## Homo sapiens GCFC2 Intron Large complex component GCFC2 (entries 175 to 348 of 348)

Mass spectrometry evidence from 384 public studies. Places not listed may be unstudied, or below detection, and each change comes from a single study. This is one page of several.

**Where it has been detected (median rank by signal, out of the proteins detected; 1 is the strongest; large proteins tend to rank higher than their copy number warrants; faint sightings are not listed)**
- H441 cells	rank 4400 of 7700 (2 studies, 4300 to 4500)
- testis	rank 3800 of 5700 (1 study)
- 293T cells	rank 4400 of 7600 (1 study)
- LNCaP cells	rank 4100 of 6600 (3 studies, 3700 to 4100)
- 293T cells (Homo sapiens with Severe acute respiratory syndrome coronavirus 2)	rank 4400 of 7600 (1 study)
- Calu-3 cells (Homo sapiens with Severe acute respiratory syndrome coronavirus 2)	rank 4300 of 7400 (1 study)
- Huh7 cells	rank 4500 of 7900 (6 studies, 3700 to 5100)
- Panc 10.05 cells	rank 3700 of 5500 (1 study)
- skin tumor	rank 4100 of 6500 (1 study)
- BJ-5ta cells	rank 4000 of 6400 (1 study)
- osteosarcoma cells	rank 4200 of 7100 (1 study)
- PLB-985 cells	rank 3900 of 5900 (1 study)
- osteoblasts	rank 4200 of 7100 (1 study)
- MEL202 R625G-DEG cells	rank 4500 of 7900 (1 study)
- trophectoderm-like cells	rank 4700 of 8600 (1 study)
- HaCaT cells	rank 4600 of 8100 (2 studies, 3300 to 5900)
- medulloblastoma	rank 4400 of 7700 (2 studies, 4200 to 4700)
- 1BR3-hTERT cells	rank 4400 of 7400 (1 study)
- HT-29 cells	rank 4900 of 9100 (3 studies, 3900 to 5600)
- HFFF-TERT fibroblasts (Homo sapiens with human cytomegalovirus)	rank 3900 of 5800 (1 study)
- fibroblasts (Homo sapiens with human cytomegalovirus)	rank 4200 of 6600 (1 study)
- PL-21 cells	rank 3900 of 5700 (1 study)
- embryonic stem cells	rank 4900 of 9000 (3 studies, 4100 to 5400)
- kidney tubular epithelial cells	rank 5000 of 9200 (1 study)
- LP-1 cells	rank 4700 of 8100 (1 study)
- SK-MEL-28 cells	rank 5400 of 11000 (1 study)
- OCI-AML3 cells	rank 4100 of 6000 (1 study)
- iPSC-derived neural cells	rank 4800 of 8300 (1 study)
- dermal fibroblasts	rank 4400 of 7200 (2 studies, 3800 to 5100)
- bone marrow mesenchymal stem cells	rank 4400 of 7100 (1 study)
- colon cancer cells	rank 4100 of 6100 (1 study)
- medulloblastoma tumor	rank 4800 of 8300 (1 study)
- SKM-1 cells	rank 4100 of 6000 (1 study)
- cerebral organoids	rank 4400 of 6800 (2 studies, 4000 to 4800)
- Kasumi-1 cells	rank 4100 of 5900 (1 study)
- OVCAR-3 cells	rank 5000 of 8700 (2 studies, 4800 to 5200)
- pericytes (Homo sapiens with Severe acute respiratory syndrome coronavirus 2)	rank 4300 of 6500 (1 study)
- CD34+ hematopoietic stem/progenitor cells	rank 4500 of 7000 (1 study)
- BE(2)-C cells	rank 4600 of 7400 (1 study)
- BT-474 cells	rank 4700 of 7700 (2 studies, 3800 to 5600)
- MRC-5 cells	rank 4100 of 5900 (1 study)
- LPS141 cells	rank 4400 of 6600 (1 study)
- pericytes (Homo sapiens with Human immunodeficiency virus 1 with Severe acute respiratory syndrome coronavirus 2)	rank 4300 of 6500 (1 study)
- Huh7 cells (Homo sapiens with Severe acute respiratory syndrome coronavirus 2)	rank 4700 of 7600 (1 study)
- MEG-01 cells	rank 4600 of 7400 (1 study)
- glioma stem cells	rank 5000 of 8500 (2 studies, 4400 to 5600)
- iPSC-derived neuronal cells	rank 4700 of 7600 (1 study)
- Mono-Mac-6 cells	rank 4200 of 6000 (1 study)
- A549 cells (Homo sapiens with Influenza A virus)	rank 5100 of 8600 (1 study)
- HUVEC	rank 5200 of 8900 (2 studies, 4600 to 5800)
- kidney endothelial cells	rank 5100 of 8500 (1 study)
- exocrine pancreas	rank 4500 of 6700 (1 study)
- TEX cells	rank 4600 of 6800 (1 study)
- MCF10A cells	rank 4800 of 7300 (4 studies, 3000 to 5300)
- HMC3 cells	rank 5100 of 8100 (2 studies, 4600 to 5500)
- HT-1080 cells	rank 5200 of 8500 (2 studies, 5200 to 5300)
- SW1990 cells	rank 4700 of 7000 (1 study)
- liver endothelial cells	rank 5200 of 8400 (1 study)
- giant cell tumor of bone cells	rank 4800 of 7000 (1 study)
- MFM223 and MDA-MB-231 cells	rank 4800 of 6900 (1 study)
- metastatic pancreatic ductal adenocarcinoma tumor	rank 4800 of 7000 (1 study)
- DLD-1 cells	rank 5500 of 9300 (2 studies, 5200 to 5900)
- mobilized peripheral blood CD34+ cells	rank 5300 of 8300 (1 study)
- ARPE-19 cells	rank 5300 of 8300 (1 study)
- cholangiocytes	rank 5000 of 7500 (1 study)
- MCF7 and T47D cells	rank 5000 of 7400 (1 study)
- blood outgrowth endothelial cells	rank 5300 of 8300 (1 study)
- WM239A cells	rank 5000 of 7200 (1 study)
- SEM cells	rank 5400 of 8100 (1 study)
- NCI-H1975 cells	rank 5300 of 7900 (1 study)
- colon organoids	rank 5200 of 7400 (1 study)
- MD55A3 cells	rank 5300 of 7700 (1 study)
- cardiac endothelial cells	rank 5600 of 8400 (1 study)
- leukemic stem/progenitor cells	rank 5400 of 7800 (1 study)
- SK-MEL-2 cells	rank 5500 of 8000 (1 study)
- lentoid bodies	rank 5800 of 8700 (1 study)
- Flp-In T-REx 293 cells	rank 5700 of 8300 (1 study)
- lung endothelial cells	rank 5800 of 8500 (1 study)
- SW1463 cells	rank 5900 of 8600 (1 study)

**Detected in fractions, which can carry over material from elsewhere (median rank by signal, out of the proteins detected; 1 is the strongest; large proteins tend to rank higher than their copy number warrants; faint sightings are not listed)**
- MDA-MB-231 cells, mitochondria	rank 500 of 2100 (1 study)
- T47D cells, mitochondria	rank 600 of 2100 (1 study)
- MCF-12F cells, mitochondria	rank 620 of 2100 (1 study)
- Huh7 cells, cytoplasm	rank 1500 of 5700 (1 study)

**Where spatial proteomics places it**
- cytosol (UniProt gives nucleus and nucleoplasm)	NCI-H727 cells, SGBS adipocytes, SGBS preadipocytes
- nuclear body	HEK293 cells

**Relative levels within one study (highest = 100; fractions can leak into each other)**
- HCC1143 cells 100, CAL-51 cells 87, HCC38 cells 78, SUM149PT cells 73, down to T47D cells 43
- RKO cells 100, induced pluripotent stem cells 50, HT-29 cells 34
- KG-1 cells 100, UT-7 cells 81, OCI-AML5 cells 77, KG-1a cells 74, down to SIG-M5 cells 26
- NALL-1 cells 100, DND-41 cells 90, MOLT-4 cells 88, HPB-ALL cells 87, down to KOPN-8 cells 28
- COR-L24 cells 100, KYSE-270 cells 43, SU.86.86 cells 11, TT cells 10
- HEK293T cells 100, Jurkat cells 43, SK-N-AS cells 31, CAL-33 cells 29
- HEK293T cells 100, U2OS cells 44, RPE1 cells 38, HCT116 cells 34
- HLF cells 100, HuH-1 cells 99, HLE cells 89, SNU-182 cells 86, down to SNU-387 cells 29
- MIA PaCa-2 cells 100, PANC-1 cells 56, AsPC-1 cells 43, Panc 10.05 cells 30, down to HPAC cells 7
- RKO cells 100, HEK293 cells 67, U2OS cells 26, HepG2 cells 24, down to A549 cells 3
- HLF cells 100, HuH-1 cells 100, HLE cells 89, SNU-182 cells 87, down to PH5CM-LTb1 cells 26
- NCI-H23 cells culture medium 100, NCI-H1437 cells culture medium 35, NCI-H1975 cells culture medium 27
- MOLM-16 cells 100, K562 cells 71, NOMO-1 cells 43

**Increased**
- 22Rv1 prostate cancer cells vs benign RWPE-1 cells, both in MEM [human 22Rv1 prostate cancer cells vs human RWPE-1 benign prostate epithelial cells]: 2.3× (n=3)
- heat shock vs control [crude chromatin fraction of human HEK293 cells]: 2.7× (n=3)
- day 2 vs day 0 of neuronal differentiation [H9 human embryonic stem cells differentiating into induced neurons by NGN2 induction]: 1.5× (n=2)
- day 4 vs day 0 of neuronal differentiation [H9 human embryonic stem cells differentiating into induced neurons by NGN2 induction]: 1.9× (n=2)
- day 6 vs day 0 of neuronal differentiation [H9 human embryonic stem cells differentiating into induced neurons by NGN2 induction]: 1.8× (n=2)
- day 8 vs day 0 of neuronal differentiation [H9 human embryonic stem cells differentiating into induced neurons by NGN2 induction]: 1.6× (n=2)
- day 10 vs day 0 of neuronal differentiation [H9 human embryonic stem cells differentiating into induced neurons by NGN2 induction]: 1.5× (n=2)
- chronic BRAF-inhibitor resistant vs parental, both DMSO-treated [human K029A melanoma cells]: 1.3× (n=3)
- LNCaP prostate cancer cells vs benign RWPE-1 cells, both in MEM [human LNCaP prostate cancer cells vs human RWPE-1 benign prostate epithelial cells]: 1.6× (n=3)
- 5 uM brequinar (7 days) vs DMSO [human PaTu-8902 pancreatic cancer cells]: 1.5× (n=3)
- PC3 prostate cancer cells vs benign RWPE-1 cells, both in MEM [human PC3 prostate cancer cells vs human RWPE-1 benign prostate epithelial cells]: 1.7× (n=3)
- differentiated vs undifferentiated, wild type [human SH-SY5Y neuroblastoma cells]: 4.8× (n=3)
- retinoic acid then retinoic acid plus TPA in 10% FBS for 6 days vs undifferentiated [human SH-SY5Y neuroblastoma cells]: 1.8× (n=3)
- retinoic acid then retinoic acid plus TPA in 3% FBS for 6 days vs undifferentiated [human SH-SY5Y neuroblastoma cells]: 2.1× (n=3)
- CPSF6 knockdown vs non-silencing control, both at 39 °C [human U-2 OS osteosarcoma cells]: 1.7× (n=4)
- 32 °C vs 37 °C in non-silencing control cells [human U-2 OS osteosarcoma cells]: 1.6× (n=4)
- IFN-γ (24 h) vs untreated control at 24 h [human U-2 OS osteosarcoma cells]: quantified only in IFN-γ 24 h (n=3)
- TA shRNA knockdown vs wild type (10 days) [human WaGa Merkel cell carcinoma cells]: 1.6× (n=3)

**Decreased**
- colorectal cancer vs adenoma [colorectal carcinoma tissue vs colorectal adenoma tissue]: 1.7× (n=30)
- embryoid bodies vs iPSCs [embryoid bodies differentiated from human hi12 iPSCs vs human hi12 induced pluripotent stem cells]: 1.3× (n=3)
- TGFB1 (10 ng/mL, 48 h) vs untreated [human HCCLM3 hepatocellular carcinoma cells]: 2.6× (n=3)
- chronic heat stress 39 °C for 1 day vs 37 °C, wild type [human HEK293T cells]: 1.6× (n=3)
- chronic heat stress 39 °C for 4 days vs 37 °C, wild type [human HEK293T cells]: 2.1× (n=3)
- chronic heat stress 39 °C for 4 days vs 37 °C, Hsp90α knockout [human HEK293T cells]: 1.7× (n=3)
- chronic heat stress 39 °C for 4 days vs 37 °C, Hsp90β knockout [human HEK293T cells]: 1.6× (n=3)
- MG132 vs DMSO in complete medium [human HEK293T cells]: 2× (n=4)
- MG132 vs DMSO in cysteine-free medium [human HEK293T cells]: 1.7× (n=4)
- Torin2 (24 h) vs DMSO [human HMC3 microglial cells]: 1.7× (n=3)
- day 7 of neuronal differentiation vs undifferentiated iPSCs [human KOLF2.1J iPSCs differentiated into neurons in culture]: 1.7× (n=5)
- day 21 of neuronal differentiation vs undifferentiated iPSCs [human KOLF2.1J iPSCs differentiated into neurons in culture]: 1.9× (n=5)
- day 28 of neuronal differentiation vs undifferentiated iPSCs [human KOLF2.1J iPSCs differentiated into neurons in culture]: 2.8× (n=5)
- day 3 vs day 0 of doxycycline-induced NGN3 differentiation [human NGN3-inducible iPSC-derived neurons (NGN3m line) differentiated in culture]: quantified only in Day 0 (n=3)
- day 5 vs day 0 of doxycycline-induced NGN3 differentiation [human NGN3-inducible iPSC-derived neurons (NGN3m line) differentiated in culture]: quantified only in Day 0 (n=3)
- day 4 of differentiation vs day 0 iPSCs [human Ff-I01 iPSCs differentiated into hepatocyte-like cells in 2D culture]: 1.6× (n=2)
- day 7 of differentiation vs day 0 iPSCs [human Ff-I01 iPSCs differentiated into hepatocyte-like cells in 2D culture]: 1.5× (n=3)
- day 9 of differentiation vs day 0 iPSCs [human Ff-I01 iPSCs differentiated into hepatocyte-like cells in 2D culture]: 1.5× (n=3)
- day 11 of differentiation vs day 0 iPSCs [human Ff-I01 iPSCs differentiated into hepatocyte-like cells in 2D culture]: 1.6× (n=3); this study has 3 more such comparisons
- heat shock (0 h recovery) vs mock shock [NP-40-soluble proteins of human K562 cells]: 1.5× (n=3)
- MALAT1 knockdown vs negative control [human LM3 hepatocellular carcinoma cells]: quantified only in control (n=3)
- day 15 of differentiation vs day 0, wild type [human LUHMES cells differentiated towards neurons in culture]: 2.1× (n=3)
- palbociclib (7 days) vs DMSO, in serum-containing medium [human MDA-MB-231 breast cancer cells]: 1.9× (n=2)
- palbociclib (7 days) vs DMSO, serum-free medium for the last 24 h [human MDA-MB-231 breast cancer cells]: 1.6× (n=3)
- day 3 vs day 0 of neuronal induction, 2D culture [human ReNcell neural stem cells differentiated into neurons]: 1.4× (n=2)
- day 8 vs day 0 of neuronal induction, 2D culture [human ReNcell neural stem cells differentiated into neurons]: 1.5× (n=2)
- day 18 vs day 0 of neuronal induction, 2D culture [human ReNcell neural stem cells differentiated into neurons]: 1.9× (n=2)
- palbociclib 6 days vs 2 days [human RPE1 cells arrested in G1 with palbociclib]: 1.4× (n=3)
- Semliki Forest virus infection vs mock [human THP-1 cells]: 2.7× (n=4)
- PMA-differentiated M0 macrophages vs undifferentiated THP-1 monocytes [PMA-differentiated human THP-1 macrophages vs human THP-1 cells]: quantified only in THP-1 monocytes (n=3)

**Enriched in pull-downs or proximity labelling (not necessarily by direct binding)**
- full-length RNPS1-UltraID vs NLS-UltraID control [streptavidin pull-downs of biotinylated proteins from human HEK293 Flp-In T-REx cells expressing Myc-UltraID constructs]: 2.3× (n=4)
- PSMA4-BirA* pull-down vs BirA* alone [streptavidin pull-downs from human HEK293T (Flp-In T-REx 293) cells with tetracycline-induced expression of the biotin ligase BirA*, grown with biotin]: 3.6× (n=4)
- BioID2-LRRK2 pull-down vs BioID2 tag alone [BioID2 streptavidin pull-downs from human HEK293T cells]: 7.3× (n=9)

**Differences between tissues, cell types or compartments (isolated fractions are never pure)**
- cancer-associated fibroblasts vs cancer cell lines [Homo sapiens]: 1.8× lower (n=3)
- nucleus vs cytosol, resting cells [Homo sapiens CD4+ T cells]: 2× lower (n=3)
- membrane/organelle fraction vs cytosol, resting cells [Homo sapiens CD4+ T cells]: 1.5× lower (n=3)
- nuclear fraction vs cytoplasmic fraction [Homo sapiens HEK293F cells]: 2.6× higher (n=4)
- HepG2 cells vs PH5CH hepatocytes [Homo sapiens]: 1.9× higher (n=3)
- HLE cells vs PH5CH hepatocytes [Homo sapiens]: 2.3× higher (n=3)
- HT-29 cells vs iPSCs [Homo sapiens]: 1.5× lower (n=3)
- hiPS cells vs HEK293 cells, both carrying inducible KRAB-dCas9 [Homo sapiens]: 5.2× lower (n=3)
- RKO cells vs iPSCs [Homo sapiens]: 1.9× higher (n=3)

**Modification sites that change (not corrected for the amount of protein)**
- S174 phosphorylation (P16383): okadaic acid vs untreated [human retinal pigment epithelial cells]: 1.3× lower (n=3)
- S180 phosphorylation (P16383): MRTX1257 (24 h) vs DMSO [human MIA PaCa-2 pancreatic cancer cells]: 1.3× higher (n=4)
- S180 phosphorylation (P16383): vvDD-IL2 vaccinia virus infection vs mock [human PANC-1 pancreatic carcinoma cells]: 1.5× lower (n=4)
- S180 phosphorylation (P16383): okadaic acid vs untreated [human retinal pigment epithelial cells]: 1.4× lower (n=3)
- S180 phosphorylation (P16383): DYRK1A(WT)-SFB overexpression vs parental [human RPE-1 retinal pigment epithelial cells]: 1.3× lower (n=4)
- S180 phosphorylation (P16383): 4 days vs 0 min of differentiation [human pluripotent stem cells differentiating into cerebral organoids]: 1.4× higher (n=4)
- S180 phosphorylation (P16383): 8 days vs 0 min of differentiation [human pluripotent stem cells differentiating into cerebral organoids]: 1.9× higher (n=4)
- S429 phosphorylation (P16383): RICTOR shRNA vs scrambled shRNA, both after ionizing irradiation [human ACHN kidney cancer cells with RICTOR shRNA vs human ACHN kidney cancer cells with scrambled shRNA]: 10× higher (n=4)
- S429 and/or S430 phosphorylation (P16383): 2 µM rosiglitazone vs solvent control [differentiated human SGBS adipocytes at day 12]: 9.7× higher (n=4)
- S74 phosphorylation (P16383): DYRK1B-SFB overexpression (doxycycline, 36 h) vs DYRK1B control line [human RPE1 epithelial cells]: 1.4× higher (n=2)
- S96 phosphorylation (P16383): cisplatin for 24 h vs untreated, V5-CT45 cells [human OVCAR5 ovarian cancer cells]: 1.9× higher (n=4)
- T97 phosphorylation (P16383): HBSS starvation (1 h) vs fed DMEM [human A549 cells]: 2.1× higher (n=6)
- T97 phosphorylation (P16383): cisplatin for 24 h vs untreated, V5-CT45 cells [human OVCAR5 ovarian cancer cells]: 1.9× higher (n=4)
- T97 phosphorylation (P16383): 8 days vs 0 min of differentiation [human pluripotent stem cells differentiating into cerebral organoids]: 1.7× higher (n=4)
- T97 phosphorylation (P16383): LB-100 (4 µM, 12 h) vs untreated [human SW-480 colorectal adenocarcinoma cells]: 1.6× lower (n=4)
- T97 phosphorylation (P16383): MRTX1257 (72 h) vs DMSO [human SW837 colorectal cancer cells]: 3.1× higher (n=4)